**EPCAM, Epithelial cell adhesion molecule, Homo sapiens (entries 1 to 254 of 509)**

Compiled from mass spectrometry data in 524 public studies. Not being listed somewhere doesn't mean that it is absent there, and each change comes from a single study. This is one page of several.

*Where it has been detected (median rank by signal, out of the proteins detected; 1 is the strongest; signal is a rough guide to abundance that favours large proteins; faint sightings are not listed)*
- intestinal organoid monolayers (Homo sapiens with microbial community)	no. 110 of 6300 (1 study)
- 1411H cells	no. 78 of 2100 (1 study)
- GP2d cells	no. 190 of 6200 (1 study)
- patient-derived tumoroids	no. 190 of 6600 (1 study)
- KM12SM cells	no. 200 of 6700 (1 study)
- NCI-H660 cells	no. 250 of 9500 (1 study)
- induced hepatocytes	no. 240 of 5900 (1 study)
- KM12C cells	no. 260 of 6800 (1 study)
- LS174T cells	no. 230 of 4700 (2 studies, 210 to 250)
- MFM223 and MDA-MB-231 cells	no. 290 of 6900 (1 study)
- LS180 cells	no. 390 of 11000 (1 study)
- ascending colon	no. 190 of 2300 (1 study)
- rectal cancer	no. 250 of 4000 (1 study)
- ileum	no. 240 of 3500 (1 study)
- hESC-derived organoids	no. 380 of 7200 (1 study)
- intestine	no. 230 of 2200 (1 study)
- gastric cancer cell lines	no. 420 of 7500 (1 study)
- OVCAR-3 cells	no. 430 of 7300 (3 studies, 280 to 2500)
- intestinal epithelial cell monolayers	no. 380 of 5500 (1 study)
- bile duct	no. 360 of 4600 (1 study)
- terminal ileum	no. 210 of 1500 (1 study)
- colorectal cancer organoids	no. 390 of 4600 (4 studies, 210 to 520)
- colon goblet cells	no. 480 of 6800 (1 study)
- SW480 and SW620 cells	no. 360 of 3700 (1 study)
- proximal colon	no. 250 of 1600 (1 study)
- PEO1 cells	no. 520 of 6300 (1 study)
- DLD-1 cells	no. 410 of 3800 (9 studies, middle half 350 to 530)
- distal colon	no. 270 of 1600 (1 study)
- enteroids	no. 560 of 6300 (1 study)
- colon mucosa	no. 440 of 3700 (4 studies, 220 to 830)
- HCT116 cells	no. 510 of 5100 (34 studies, middle half 420 to 970)
- SW1463 cells	no. 700 of 8600 (1 study)
- iPSC-derived cardioids	no. 510 of 4600 (1 study)
- liver metastasis	no. 640 of 7000 (1 study)
- HPAF-II cells	no. 400 of 2700 (3 studies, 330 to 670)
- jejunal enterocytes	no. 610 of 6200 (1 study)
- KM12L4a cells	no. 580 of 5600 (1 study)
- Capan-2 cells	no. 390 of 2400 (3 studies, 340 to 1200)
- mammary xenograft tumor (Homo sapiens with Mus musculus)	no. 740 of 8100 (1 study)
- kidney organoids	no. 520 of 3800 (2 studies, 410 to 640)
- pancreatic duct-like organoids	no. 610 of 5200 (2 studies, 250 to 970)
- Ishikawa cells	no. 630 of 5400 (2 studies, 380 to 880)
- HT-29 cells	no. 730 of 7100 (6 studies, 330 to 1400)
- pancreatic cancer cell lines	no. 530 of 3500 (1 study)
- EBC-1 cells	no. 640 of 5000 (2 studies, 500 to 770)
- PL45 cells	no. 460 of 2500 (1 study)
- low-grade serous ovarian carcinoma cell lines	no. 680 of 5500 (1 study)
- trophectoderm-like cells	no. 870 of 8600 (1 study)
- H441 cells	no. 830 of 7600 (3 studies, 500 to 850)
- stem cell-derived islets	no. 650 of 4700 (1 study)
- transplanted colon organoids	no. 660 of 4700 (1 study)
- prostate cancer cells	no. 880 of 8400 (2 studies, 650 to 1100)
- SW48 cells	no. 560 of 3400 (1 study)
- Caco-2 cells	no. 660 of 4500 (7 studies, 170 to 1900)
- OE33 cells	no. 660 of 4600 (2 studies)
- H1975 cells	no. 540 of 3000 (1 study)
- SK-BR-3 cells	no. 750 of 5600 (3 studies, 590 to 3700)
- jejunal mucosa	no. 810 of 6400 (1 study)
- SW480 cells	no. 820 of 6400 (8 studies, middle half 610 to 1100)
- CHLA-266 cells	no. 540 of 2700 (1 study)
- ovarian tumor	no. 890 of 7300 (3 studies, 780 to 1300)
- Calu-3 cells	no. 900 of 7400 (2 studies, 390 to 1400)
- Caco-2 cells (Homo sapiens with Severe acute respiratory syndrome coronavirus 2)	no. 740 of 5100 (4 studies, 510 to 1500)
- KM12 cells	no. 780 of 5500 (2 studies, 760 to 790)
- MCF7-TR cells	no. 390 of 1300 (1 study)
- feces	no. 270 of 610 (1 study)
- SNU-C5 cells (Homo sapiens with Escherichia coli)	no. 1000 of 9100 (1 study)
- colon cancer cells	no. 880 of 6100 (1 study)
- luminal progenitor cells	no. 860 of 5800 (1 study)
- metastatic pancreatic ductal adenocarcinoma tumor	no. 940 of 7000 (1 study)
- induced pluripotent stem cells	no. 970 of 7300 (18 studies, middle half 860 to 1200)
- OV231 cells	no. 980 of 7200 (1 study)
- hepatocyte-like cells	no. 660 of 3300 (1 study)
- SNU-C5 cells	no. 1000 of 8000 (1 study)
- Panc 10.05 cells	no. 860 of 5500 (1 study)
- OE19 cells	no. 670 of 3200 (1 study)
- MCF7 cells	no. 760 of 4200 (35 studies, middle half 540 to 1200)
- colorectal tumor	no. 750 of 4000 (5 studies, 300 to 1400)
- colon	no. 700 of 3500 (10 studies, middle half 380 to 840)
- SW620 cells	no. 850 of 5000 (6 studies, 600 to 930)
- ileal surface epithelium	no. 390 of 1100 (1 study)
- Calu-3 cells (Homo sapiens with Severe acute respiratory syndrome coronavirus 2)	no. 1000 of 7400 (4 studies, 660 to 2400)
- SU.86.86 cells	no. 1100 of 7900 (1 study)
- 3D intestinal model	no. 400 of 1100 (1 study)
- pancreatic tumor epithelium	no. 690 of 3200 (1 study)
- VM-Cub-1 cells	no. 600 of 2400 (1 study)
- NCI-H1568 cells	no. 1100 of 7200 (1 study)
- thyroid gland	no. 780 of 4000 (1 study)
- AsPC-1 cells	no. 790 of 4000 (3 studies, 480 to 940)
- BeWo b30 cells	no. 800 of 4000 (1 study)
- JSQ-3 cells	no. 720 of 3300 (1 study)
- HSC-6 cells	no. 720 of 3200 (1 study)
- WaGa cells (Homo sapiens with Merkel cell polyomavirus)	no. 830 of 4200 (1 study)
- NCM460 cells	no. 470 of 1300 (1 study)
- RERF-LC-KJ cells	no. 750 of 3300 (1 study)
- lymph node	no. 590 of 2000 (1 study)
- prostate cancer organoids	no. 1100 of 7100 (1 study)
- PeTa cells	no. 810 of 3700 (1 study)
- pancreatic islets	no. 920 of 4700 (3 studies, 880 to 1200)
- colon organoids	no. 780 of 3300 (3 studies, 210 to 810)
- LNCaP AI cells	no. 1100 of 6700 (1 study)
- 3D intestinal model (Homo sapiens with Entamoeba histolytica)	no. 480 of 1200 (1 study)
- HPAC cells	no. 680 of 2400 (3 studies, 440 to 900)
- HCT-15 cells	no. 1100 of 5900 (2 studies, 240 to 1900)
- RMG-1 cells	no. 720 of 2500 (1 study)
- SQ20B cells	no. 810 of 3200 (1 study)
- pancreatic neuroendocrine neoplasm	no. 1200 of 7000 (1 study)
- SCC61 cells	no. 820 of 3300 (1 study)
- endometrium	no. 900 of 4000 (1 study)
- 2102Ep cells	no. 810 of 3200 (1 study)
- CaOV3 cells	no. 1000 of 5000 (1 study)
- NT2-D1 cells	no. 1000 of 4800 (1 study)
- MDA-MB-468 cells	no. 1100 of 5600 (5 studies, 680 to 2400)
- jejunal enteroids	no. 1200 of 6700 (1 study)
- chorionic villi	no. 610 of 1500 (1 study)
- pancreatic ductal adenocarcinoma xenograft (Homo sapiens with Mus musculus)	no. 840 of 2800 (1 study)
- MKL-1 cells (Homo sapiens with Merkel cell polyomavirus)	no. 990 of 3900 (1 study)
- RT-112 cells	no. 800 of 2600 (1 study)
- low-grade serous ovarian cancer cells	no. 920 of 3400 (1 study)
- HaCaT cells (Homo sapiens with Human alphaherpesvirus 1)	no. 1200 of 5800 (1 study)
- BPH1 cells	no. 640 of 1600 (1 study)
- feces (microbial community with Homo sapiens)	no. 880 of 3000 (1 study)
- pluripotent stem cells	no. 1200 of 5600 (1 study)
- bronchial epithelial cells	no. 980 of 3700 (1 study)
- Hep3B2.1-7 cells	no. 1300 of 6600 (1 study)
- LS1034 cells	no. 1400 of 7900 (1 study)
- cerebral organoids	no. 1100 of 4700 (3 studies, 1000 to 1800)
- CFPAC-1 cells	no. 770 of 2200 (2 studies, 750 to 790)
- embryonic stem cells	no. 1400 of 7200 (5 studies, 1100 to 3900)
- exocrine pancreas	no. 1300 of 5800 (2 studies)
- VCaP cells	no. 1300 of 6300 (2 studies, 1300 to 1400)
- EGI-1 cells	no. 1300 of 5800 (1 study)
- kidney cortex	no. 1200 of 4600 (2 studies, 920 to 1400)
- NUGC cells	no. 820 of 2200 (1 study)
- ovarian carcinoma	no. 1100 of 4400 (1 study)
- BT-20 cells	no. 1300 of 6000 (2 studies, 1100 to 1600)
- iPSC-derived cardiomyocyte differentiation culture	no. 1200 of 4400 (1 study)
- iPS cells	no. 1000 of 3400 (5 studies, 490 to 2500)
- Huh7 cells (Homo sapiens with Dengue virus)	no. 760 of 1800 (1 study)
- pancreatic β-like cell spheroids	no. 860 of 2400 (1 study)
- H9 embryonic stem cells	no. 1200 of 4600 (1 study)
- bronchoalveolar lavage fluid	no. 810 of 2000 (1 study)
- OECM-1 cells	no. 1500 of 6700 (1 study)
- CuFi-5 cells	no. 1100 of 3700 (1 study)
- BxPC-3 cells	no. 890 of 2400 (1 study)
- Merkel cell carcinoma xenograft tumor (Homo sapiens with Mus musculus)	no. 1900 of 11000 (1 study)
- nasal epithelium ALI culture	no. 1200 of 4300 (1 study)
- thyroid	no. 820 of 1900 (3 studies, 380 to 1000)
- NIH:OVCAR-3 cells	no. 1300 of 4900 (1 study)
- A431 cells	no. 1500 of 6200 (4 studies, 830 to 2100)
- amniotic fluid cells	no. 980 of 2700 (1 study)
- HepAD38 cells	no. 1300 of 4400 (1 study)
- colorectal adenoma	no. 1400 of 5200 (2 studies, 850 to 1900)
- MKN cells	no. 900 of 2200 (1 study)
- LNCaP cells	no. 1400 of 5000 (8 studies, middle half 920 to 2000)
- HaCaT cells	no. 1200 of 3900 (7 studies, 890 to 1700)
- lung	no. 1400 of 5300 (6 studies, 660 to 2400)
- NCI-H1975 cells	no. 1100 of 3000 (1 study)
- HPDE cells	no. 1000 of 2500 (1 study)
- HEK293 Flp-In cells	no. 1900 of 8400 (1 study)
- kidney	no. 1100 of 3200 (5 studies, 840 to 1700)
- MCF7 and T47D cells	no. 1800 of 7400 (1 study)
- hepatic progenitor cells	no. 1200 of 3400 (1 study)
- trophoblast stem cells	no. 1500 of 5200 (2 studies, 760 to 2200)
- Huh7 cells (Homo sapiens with Zika virus)	no. 890 of 1800 (1 study)
- ACHN cells	no. 1200 of 3400 (1 study)
- C3A cells	no. 1200 of 3400 (1 study)
- HepG2 cells	no. 1700 of 6700 (17 studies, middle half 1400 to 2100)
- Huh7 cells (Homo sapiens with Poliovirus)	no. 900 of 1800 (1 study)
- breast tumor	no. 1400 of 4400 (4 studies, 1200 to 3800)
- prostate tumor orthograft (Homo sapiens with Mus musculus)	no. 1200 of 3000 (1 study)
- prostate tumor xenograft	no. 830 of 1500 (1 study)
- KYSE-270 cells	no. 2000 of 8300 (1 study)
- nasal epithelium ALI culture (Homo sapiens with Severe acute respiratory syndrome coronavirus 2)	no. 1400 of 4300 (1 study)
- Huh7 cells (Homo sapiens with Severe acute respiratory syndrome coronavirus 2)	no. 1700 of 5900 (2 studies, 360 to 3000)
- pancreatic tumor	no. 1600 of 5100 (4 studies, 1200 to 3400)
- blastocyst	no. 1700 of 5800 (1 study)
- T47D cells	no. 1400 of 3800 (5 studies, 720 to 2100)
- TT cells	no. 2000 of 8100 (1 study)
- ABC-1 cells	no. 1300 of 3300 (1 study)
- MCF10A cells	no. 1800 of 6300 (7 studies, 1400 to 3500)
- germinal vesicle oocytes	no. 1800 of 6000 (1 study)
- urinary bladder	no. 1500 of 4600 (1 study)
- cancer cell lines	no. 1900 of 6600 (1 study)
- MKN45 cells	no. 1100 of 2400 (1 study)
- urine	no. 1100 of 2100 (4 studies, 610 to 1700)
- lung tumor	no. 1600 of 4700 (5 studies, 900 to 2300)
- intracellular in epithelial cells (Pseudomonas aeruginosa with Homo sapiens)	no. 1500 of 4200 (1 study)
- SUIT-2 cells	no. 1100 of 2300 (2 studies, 1100 to 1200)
- stem cell-derived cerebral organoids	no. 1800 of 5600 (1 study)
- metastatic tumor	no. 1100 of 2100 (1 study)
- COR-L24 cells	no. 2200 of 8500 (1 study)
- pancreas	no. 1600 of 4400 (4 studies, 1500 to 1800)
- alveolar type 2 epithelial cells	no. 1200 of 2600 (1 study)
- appendix	no. 1100 of 2000 (1 study)
- kidney tubulointerstitium	no. 2000 of 6800 (1 study)
- breast	no. 1900 of 5900 (1 study)
- iPSC-derived cardiomyocytes	no. 2000 of 6500 (3 studies, 1200 to 2600)
- choroid plexus organoids	no. 2000 of 6300 (1 study)
- 22Rv1 cells	no. 1900 of 5600 (6 studies, 1300 to 2800)
- SK-OV-3 cells	no. 1200 of 2300 (2 studies, 930 to 1500)
- MDA-MB-415 cells	no. 1700 of 4000 (1 study)
- air-liquid interface bronchial epithelial cultures (Homo sapiens with Rhinovirus C)	no. 1200 of 1900 (1 study)
- exocrine pancreas parenchyma	no. 2100 of 5900 (1 study)
- H1944 cells	no. 1400 of 2700 (1 study)
- Kasumi-1 cells	no. 1900 of 4500 (1 study)
- NCI-H1650 cells	no. 1600 of 3300 (1 study)
- honeycomb cyst airway	no. 1700 of 3500 (1 study)
- HCC1937 cells	no. 1800 of 4100 (1 study)
- NCI-H292 cells	no. 1300 of 2000 (1 study)
- OVSAHO cells	no. 2000 of 5000 (1 study)
- prostate	no. 1500 of 2500 (3 studies, 1100 to 2600)
- olfactory mucosa	no. 1700 of 3300 (1 study)
- A431/CCKBR cells	no. 1700 of 3500 (1 study)
- Huh7 cells	no. 2500 of 7300 (10 studies, middle half 1000 to 3500)
- HEK293 cells	no. 2400 of 6800 (19 studies, middle half 1600 to 2800)
- lung adenocarcinoma cells	no. 2500 of 7100 (2 studies, 1000 to 4000)
- OV81.2 cells	no. 2500 of 7200 (1 study)
- SKOV3-IP1 cells	no. 2400 of 6300 (1 study)
- Huh7 cells (Homo sapiens with SARS coronavirus)	no. 2500 of 6500 (1 study)
- T-REx-293 cells	no. 2900 of 8900 (1 study)
- KURAMOCHI cells	no. 2200 of 5100 (1 study)
- tumor	no. 2500 of 6200 (1 study)
- urothelial tumor cells	no. 1900 of 3700 (1 study)
- AGS cells	no. 2300 of 5300 (3 studies, 1700 to 2500)
- NUGC-4 cells	no. 1500 of 2300 (1 study)
- kidney tubules	no. 2300 of 5000 (1 study)
- DU145 cells	no. 2500 of 6200 (2 studies, 1700 to 3400)
- kidney tubular epithelial cells	no. 3200 of 9200 (1 study)
- RPTEC/TERT1 cells	no. 1800 of 2700 (1 study)
- SW1990 cells	no. 2900 of 7000 (1 study)
- skin fibroblasts	no. 2200 of 4100 (1 study)
- sperm	no. 2500 of 5000 (1 study)
- ChiPS4 cells	no. 2200 of 3900 (1 study)
- Huh7 cells (Homo sapiens with MERS coronavirus)	no. 3100 of 6900 (1 study)
- epithelial cells	no. 2000 of 2900 (1 study)
- pancreatic stroma	no. 2700 of 5300 (1 study)
- urothelial tumoroids	no. 2300 of 3800 (1 study)
- 2-cell embryo	no. 2900 of 6100 (1 study)
- iPSC-derived neurons	no. 3000 of 6300 (2 studies, 610 to 5400)
- BT-474 cells	no. 2900 of 6100 (3 studies, 2100 to 3600)
- placenta barrier model	no. 3200 of 7000 (1 study)
- SCC-25 cells	no. 2200 of 3300 (1 study)
- urothelial cells (Homo sapiens with BK polyomavirus)	no. 3500 of 7500 (1 study)
- MIA PaCa-2 cells	no. 3700 of 8600 (1 study)
- lentoid bodies	no. 3800 of 8700 (1 study)
- iPSC-derived midbrain progenitor cells	no. 3300 of 6700 (1 study)
- cervical squamous cell carcinoma cells	no. 3200 of 6300 (1 study)
- MDA-MB-231 cells	no. 3400 of 7000 (3 studies, 2500 to 4200)
- Panc-1 cells	no. 3400 of 6600 (2 studies, 3300 to 3500)
- A549 cells (Homo sapiens with Severe acute respiratory syndrome coronavirus 2)	no. 2800 of 4500 (1 study)
- PC-3 cells	no. 3200 of 5700 (6 studies, 680 to 4700)
- iPSC-derived cardiac cells	no. 3500 of 6800 (1 study)
- renal proximal tubular epithelial cells	no. 3700 of 7500 (1 study)